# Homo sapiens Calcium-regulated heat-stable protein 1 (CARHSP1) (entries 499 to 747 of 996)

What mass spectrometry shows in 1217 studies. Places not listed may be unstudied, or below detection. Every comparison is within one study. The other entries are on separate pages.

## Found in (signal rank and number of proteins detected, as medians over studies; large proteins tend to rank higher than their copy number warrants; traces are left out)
neuroblastoma cells [#1400 of 2700 (2 studies, 560 to 2200)]
breast [#2200 of 6600 (2 studies, 1800 to 2600)]
high-grade glioma [#1800 of 4600 (1 study)]
A549 cells (Homo sapiens with Influenza B virus) [#2000 of 5300 (1 study)]
left ventricle myocardium [#1400 of 2700 (1 study)]
AML cells [#2100 of 6000 (3 studies, 1400 to 2900)]
U1 cells (Homo sapiens with Human immunodeficiency virus 1) [#2200 of 6400 (1 study)]
HPDE cells [#1400 of 2500 (1 study)]
cerebral cortex [#2000 of 5500 (4 studies, 220 to 2800)]
differentiated neural progenitor cells [#2100 of 5900 (1 study)]
LNCaP-abl cells [#1200 of 1900 (1 study)]
WI-38 cells [#1400 of 2500 (1 study)]
RERF-LC-KJ cells [#1600 of 3300 (1 study)]
GAMG cells [#2300 of 7000 (2 studies, 1000 to 3500)]
lymph node [#1200 of 2000 (1 study)]
ovary [#1600 of 3600 (2 studies, 1400 to 1900)]
HPNE cells [#1900 of 4900 (1 study)]
skin [#1700 of 3700 (7 studies, 780 to 2200)]
MIA PaCa-2 cells [#2100 of 5600 (8 studies, middle half 1600 to 3100)]
DU145 cells [#2200 of 6200 (2 studies, 1400 to 2900)]
MO3.13 cells [#1100 of 1700 (3 studies, 960 to 1900)]
colon goblet cells [#2300 of 6800 (1 study)]
OCI-AML3 cells [#1800 of 4300 (3 studies, 1100 to 2100)]
PL-21 cells [#2100 of 5700 (1 study)]
HEL cells [#2100 of 5500 (1 study)]
HK-2 cells (Homo sapiens with Severe acute respiratory syndrome coronavirus 2) [#1800 of 4300 (1 study)]
MOLT-4 cells [#2100 of 5600 (2 studies, 1200 to 3000)]
H4 neuroglioma cells [#1600 of 3500 (1 study)]
iPSC-derived endothelial cells [#2300 of 6700 (1 study)]
decidua [#1200 of 1900 (1 study)]
OKF6/TERT1 cells [#1800 of 4100 (1 study)]
SW1463 cells [#2600 of 8600 (1 study)]
foreskin fibroblasts [#1500 of 3000 (3 studies, 720 to 4300)]
bronchoalveolar lavage fluid [#1600 of 3300 (2 studies, 760 to 2500)]
peripheral blood mononuclear cells [#2300 of 6500 (2 studies, 1100 to 3400)]
thyroid [#1200 of 1900 (1 study)]
AML blasts [#2200 of 5800 (2 studies, 1800 to 2500)]
Ishikawa cells [#2100 of 5400 (2 studies, 1000 to 3100)]
aortic valve [#1800 of 3800 (1 study)]
left ventricle [#2100 of 5600 (4 studies, 1400 to 2700)]
QBI-293 cells [#2400 of 7000 (1 study)]
cardiac fibroblasts [#1800 of 3900 (1 study)]
brainstem organoids [#1600 of 3000 (1 study)]
right atrium [#2100 of 5200 (2 studies, 1800 to 2300)]
CD3+ T cells [#1600 of 3100 (1 study)]
H4 cells [#2100 of 5100 (1 study)]
Calu-3 cells [#2500 of 7400 (2 studies, 1400 to 3500)]
MDA-MB-468 cells [#2200 of 5600 (5 studies, 1100 to 3200)]
OVSAHO cells [#2000 of 5000 (1 study)]
NCI-H1568 cells [#2400 of 7200 (1 study)]
colon organoids [#1700 of 3300 (3 studies, 490 to 2000)]
pancreatic duct-like organoids [#2100 of 5200 (2 studies, 1600 to 2500)]
low-density neutrophils [#1600 of 3200 (1 study)]
U937 cells [#2100 of 5400 (6 studies, 410 to 2700)]
colon mucosa [#1800 of 3700 (4 studies, 1200 to 2300)]
white blood cells [#1300 of 2100 (2 studies, 400 to 2300)]
MDA-MB-231 cells [#2000 of 4700 (27 studies, middle half 1300 to 2700)]
bile [#1300 of 2000 (2 studies)]
muscle-tendon tissue [#1600 of 3000 (1 study)]
kidney [#1600 of 3100 (6 studies, 740 to 2200)]
pericytes [#2400 of 6500 (1 study)]
C3A cells [#1700 of 3400 (1 study)]
white matter [#1600 of 3100 (2 studies, 1100 to 2200)]
conventional CD4+ T cells [#1600 of 3000 (1 study)]
Hs 766T cells [#1400 of 2400 (2 studies, 1300 to 1600)]
renal proximal tubular epithelial cells (Homo sapiens with BK polyomavirus) [#2600 of 7500 (1 study)]
naive T cells [#2200 of 5400 (1 study)]
premotor cortex [#1800 of 3700 (1 study)]
olfactory bulb [#1600 of 3000 (2 studies, 1500 to 1700)]
glioblastoma primary cells [#1700 of 3200 (1 study)]
hTERT RPE-1 cells [#2500 of 7100 (3 studies, 960 to 4700)]
midbrain organoids [#2000 of 4400 (2 studies, 1100 to 2800)]
RMG-1 cells [#1500 of 2500 (1 study)]
gingival fibroblasts (Homo sapiens with Human alphaherpesvirus 1) [#2100 of 5200 (1 study)]
interventricular septum [#2200 of 5400 (1 study)]
MKN cells [#1400 of 2200 (1 study)]
HBEC3-KT cells [#2000 of 4600 (1 study)]
SKOV3-IP1 cells [#2400 of 6300 (1 study)]
pancreatic neuroendocrine neoplasm [#2500 of 7000 (1 study)]
DKFZ-BT40 cells [#2300 of 5600 (1 study)]
breast tumor [#2100 of 4600 (5 studies, 1400 to 2800)]
NUGC cells [#1400 of 2200 (1 study)]
temporal artery [#2000 of 4200 (1 study)]
LNCaP cells [#2400 of 6000 (5 studies, 960 to 3400)]
451Lu cells [#1900 of 4000 (1 study)]
meninges [#1700 of 3100 (1 study)]
MUTZ-3 cells [#2000 of 4200 (1 study)]
renal proximal tubular epithelial cells [#2700 of 7500 (1 study)]
OV231 cells [#2600 of 7200 (1 study)]
HSMM-C3 cells [#2000 of 4100 (1 study)]
C1R cells [#1500 of 2200 (1 study)]
left atrium [#2300 of 5300 (1 study)]
gastric cancer cell lines [#2700 of 7500 (1 study)]
myocardium [#2400 of 6000 (1 study)]
hippocampus [#2000 of 4200 (3 studies, 1400 to 2500)]
kidney cortex [#2100 of 4600 (2 studies, 1900 to 2400)]
SCC61 cells [#1800 of 3300 (1 study)]
imBMEP-A cells [#1900 of 3500 (1 study)]
astrocytes (Homo sapiens with Severe acute respiratory syndrome coronavirus 2) [#2400 of 5600 (1 study)]
OMM2.3 cells [#1800 of 3300 (1 study)]
embryonic stem cells [#2700 of 7200 (5 studies, 800 to 4500)]
CaOV3 cells [#2300 of 5000 (1 study)]
CD34+ bone marrow cells [#2000 of 4100 (1 study)]
peripheral blood leukemia cells [#2400 of 5600 (3 studies, 2100 to 2600)]
SNU-C5 cells (Homo sapiens with Escherichia coli) [#3100 of 9100 (1 study)]
OECM-1 cells [#2600 of 6700 (1 study)]
entorhinal cortex [#2200 of 4800 (1 study)]
HFF-1 cells (Homo sapiens with Human betaherpesvirus 5) [#2300 of 5100 (1 study)]
HFFF2 cells (Homo sapiens with Human betaherpesvirus 5) [#2700 of 6800 (1 study)]
urine [#1600 of 2500 (2 studies, 1500 to 1800)]
brainstem [#2100 of 4000 (1 study)]
A-498 cells [#2400 of 5300 (2 studies, 1400 to 3400)]
peripheral blood AML blasts [#2400 of 5500 (1 study)]
pancreatic tumor epithelium [#1900 of 3200 (1 study)]
HFE145 cells [#1600 of 2400 (1 study)]
SIG-M5 cells [#2600 of 5800 (1 study)]
SNU-C5 cells [#3000 of 8000 (1 study)]
A549 cells (Homo sapiens with Simian adenovirus Y25 with Severe acute respiratory syndrome coronavirus 2) [#2700 of 6400 (1 study)]
Caco-2 cells (Homo sapiens with Severe acute respiratory syndrome coronavirus 2) [#2400 of 5100 (4 studies, 1800 to 2500)]
BT-549 cells [#2600 of 5900 (4 studies, 2300 to 3700)]
stem cell-derived cardiomyocyte aggregates [#2100 of 4000 (1 study)]
myotubes [#1700 of 2500 (3 studies, 1100 to 2800)]
bone marrow mesenchymal stromal cells [#2600 of 5800 (1 study)]
HFFF-TERT fibroblasts (Homo sapiens with human cytomegalovirus) [#2600 of 5800 (1 study)]
SUM159PT cells [#2500 of 5600 (4 studies, 1800 to 3800)]
SU.86.86 cells [#3000 of 7900 (1 study)]
MRC-5 cells (Homo sapiens with Simian adenovirus Y25 with Severe acute respiratory syndrome coronavirus 2) [#2600 of 5900 (1 study)]
brain microvascular endothelial cells [#2400 of 5100 (4 studies, 2200 to 2800)]
fibroblasts (Homo sapiens with human cytomegalovirus) [#2800 of 6600 (1 study)]
PEO1 cells [#2700 of 6300 (1 study)]
MRC-5 cells [#2400 of 4700 (2 studies, 2300 to 2400)]
skin-derived mast cells [#2200 of 4100 (1 study)]
ME-1 cells [#2600 of 5800 (1 study)]
right atrial appendage [#2200 of 3900 (1 study)]
cancer cell lines [#2900 of 6900 (2 studies, 1500 to 4200)]
SW480 and SW620 cells [#2100 of 3700 (1 study)]
OCI-AML5 cells [#2700 of 5900 (1 study)]
PSN1 cells [#3300 of 8900 (1 study)]
ARPE-19 cells [#2800 of 6600 (2 studies, 2000 to 3700)]
astrocytes (Homo sapiens with Human immunodeficiency virus 1 with Severe acute respiratory syndrome coronavirus 2) [#2600 of 5600 (1 study)]
NCI-H23 cells [#2700 of 6100 (2 studies, 1600 to 3800)]
MEG-01 cells [#3000 of 7300 (2 studies, 1600 to 4400)]
olfactory neuroepithelial cells [#1900 of 2900 (1 study)]
paraganglioma [#2100 of 3500 (1 study)]
HEL92.1.7 cells [#2700 of 5800 (1 study)]
hepatic stellate cells [#2900 of 6400 (1 study)]
cerebellum [#1900 of 2900 (1 study)]
VCaP cells [#2800 of 6300 (2 studies, 1900 to 3800)]
A549-hACE2 cells [#2900 of 6700 (1 study)]
placenta barrier model [#3000 of 7000 (1 study)]
epithelial cells [#1900 of 2900 (1 study)]
BT-20 cells [#2800 of 6000 (2 studies, 1200 to 4400)]
Kasumi-1 cells [#2800 of 5900 (1 study)]
HSC-6 cells [#2100 of 3200 (1 study)]
HFFF2 cells [#3000 of 6700 (1 study)]
iPSC-derived neural cells [#3300 of 8300 (1 study)]
platelets [#2200 of 3500 (3 studies, 1900 to 2400)]
KYSE-270 cells [#3400 of 8300 (1 study)]
kidney tubules [#2600 of 5000 (1 study)]
occipital artery [#2400 of 4200 (1 study)]
valve interstitial cells [#3300 of 7600 (1 study)]
Tig120 fibroblasts [#2200 of 3500 (1 study)]
HEK293T cells (Homo sapiens with Severe acute respiratory syndrome coronavirus 2) [#2700 of 5200 (1 study)]
pancreatic stroma [#2700 of 5300 (1 study)]
skeletal muscle [#2100 of 3200 (3 studies, 390 to 2300)]
mammary epithelial and breast cancer cell lines [#2500 of 4300 (1 study)]
A549-hACE2 cells (Homo sapiens with Severe acute respiratory syndrome coronavirus 2) [#3100 of 6700 (1 study)]
embryoid bodies [#3200 of 7200 (1 study)]
thoracic aorta [#3100 of 6800 (1 study)]
monocyte-derived macrophages [#2900 of 5700 (6 studies, 1900 to 3900)]
SK-N-SH cells (Homo sapiens with Severe acute respiratory syndrome coronavirus 2) [#2600 of 4600 (1 study)]
kidney tubular epithelial cells [#3700 of 9200 (1 study)]
MCF7 and T47D cells [#3300 of 7400 (1 study)]
heart [#2500 of 4200 (1 study)]
SCC-25 cells [#2200 of 3300 (1 study)]
A549 cells (Homo sapiens with Human adenovirus C serotype 5) [#2900 of 5600 (1 study)]
LNCaP AI cells [#3200 of 6700 (1 study)]
fibroblasts (Homo sapiens with Murine respirovirus) [#3300 of 7300 (1 study)]
OE19 cells [#2200 of 3200 (1 study)]
iPSC-derived astrocytes (Homo sapiens with JC polyomavirus) [#3400 of 7600 (1 study)]
A673 cells [#3100 of 5900 (2 studies, 2900 to 3300)]
HT-1080 cells [#3300 of 6600 (4 studies, 1100 to 6200)]
RH36 cells [#2700 of 4300 (1 study)]
DAOY cells [#3200 of 5900 (2 studies, 1900 to 4400)]
HFFF-TERT fibroblasts (Homo sapiens with Vaccinia virus) [#3500 of 6900 (2 studies, 3400 to 3500)]
pleura [#3100 of 5500 (1 study)]
CD4+CCR6+ T cells [#3000 of 5000 (1 study)]
carotid atherosclerotic plaque [#2800 of 4400 (1 study)]
prefrontal cortex [#3000 of 5100 (2 studies, 990 to 5000)]
C-28/I2 cells [#2600 of 3800 (1 study)]
HFFF-TERT fibroblasts [#3500 of 6900 (2 studies, 3500 to 3600)]
iPSC-derived microglia [#3500 of 6700 (2 studies, 3300 to 3600)]
RC-K8 cells [#3800 of 7800 (1 study)]
293T cells [#3200 of 5400 (2 studies, 1400 to 4900)]
KM12SM cells [#3600 of 6700 (1 study)]
transplanted colon organoids [#3000 of 4700 (1 study)]
HLE-B3 cells [#3000 of 4600 (1 study)]
peripheral blood leukocytes [#2800 of 4100 (1 study)]
testis [#3300 of 5700 (1 study)]
HFFF-TERT fibroblasts (Homo sapiens with Human betaherpesvirus 5) [#3900 of 7800 (1 study)]
acute myeloid leukemia cells [#2900 of 4300 (1 study)]
stem cell-derived cerebral organoids [#3400 of 5600 (1 study)]
GSC456 glioblastoma stem cells [#3800 of 7000 (1 study)]
glioma stem cells [#4300 of 8500 (2 studies, 3200 to 5300)]
CA1 region of hippocampus [#3400 of 5300 (1 study)]
ES-2 cells [#3200 of 4800 (1 study)]
giant cell tumor of bone cells [#3900 of 7000 (1 study)]
Huh7 cells (Homo sapiens with Severe acute respiratory syndrome coronavirus 2) [#3600 of 5900 (2 studies, 2200 to 4900)]
KM12 cells [#3800 of 6700 (1 study)]
SW1990 cells [#4000 of 7000 (1 study)]
iPSC-derived macrophages [#4000 of 7200 (2 studies, 2300 to 5700)]
urothelial cells (Homo sapiens with BK polyomavirus) [#4100 of 7500 (1 study)]
retinal pigment epithelium [#4000 of 7100 (1 study)]
HCCLM3 cells [#3700 of 5800 (1 study)]
osteosarcoma cells [#4100 of 7100 (1 study)]
urothelial cells [#4200 of 7500 (1 study)]
proximal tubular epithelial cells [#3900 of 6400 (1 study)]
kidney tubulointerstitium [#4100 of 6800 (1 study)]
MDA-MB-231-LM2 cells [#3800 of 5600 (1 study)]
bone marrow plasma cells [#4000 of 5900 (1 study)]
osteoblasts [#4400 of 7100 (1 study)]
KM12C cells [#4400 of 6800 (1 study)]
skin tumor [#4400 of 6500 (1 study)]
synovial membrane [#4700 of 7000 (1 study)]
1BR3-hTERT cells [#4800 of 7400 (1 study)]
293T cells (Homo sapiens with Severe acute respiratory syndrome coronavirus 2) [#4900 of 7600 (1 study)]
HaCaT cells (Homo sapiens with Human alphaherpesvirus 1) [#4600 of 6600 (1 study)]
LM2 cells [#4900 of 7100 (1 study)]
bone marrow mesenchymal stem cells [#4900 of 7100 (1 study)]
OCI-Ly1 cells [#5400 of 7900 (1 study)]
MEL202 R625G-DEG cells [#5500 of 7900 (1 study)]

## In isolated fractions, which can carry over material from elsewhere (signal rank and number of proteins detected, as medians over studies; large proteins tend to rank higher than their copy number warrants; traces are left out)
IMR-90 cells, soluble fraction [#120 of 7100 (1 study)]
BLaER1 cells, chromatin [#300 of 4800 (1 study)]
naive pluripotent stem cells, chromatin [#360 of 5600 (1 study)]
fetal cortex cerebroids, cellular CHAPS-soluble fraction [#250 of 2700 (1 study)]
Caco-2 cells, culture medium [#240 of 2000 (1 study)]
fetal cortex cerebroids, soluble ECM fraction [#360 of 2800 (1 study)]
HepG2 cells, culture medium [#230 of 1100 (1 study)]
IMR-90 cells, insoluble fraction [#660 of 7300 (1 study)]
16HBE14o- cells, microvesicles [#480 of 3800 (1 study)]
HEK293F cells, cytoplasm [#640 of 5700 (1 study)]
vascular smooth muscle cells, extracellular vesicles [#540 of 3900 (1 study)]
HEK293F cells, cytosol [#550 of 2900 (1 study)]
apoptotic bodies, extracellular vesicles [#520 of 2200 (1 study)]
Jurkat cells, SMA-resistant membranes [#440 of 1500 (1 study)]
A549 cells, early endosomes (Homo sapiens with Influenza A virus) [#990 of 7400 (1 study)]
iPSC-derived astrocytes, extracellular vesicles (Homo sapiens with JC polyomavirus) [#690 of 3600 (1 study)]
LAPC-4 cells, extracellular vesicles [#870 of 5600 (1 study)]
SU-DHL-5 cells, chromatin [#680 of 3400 (1 study)]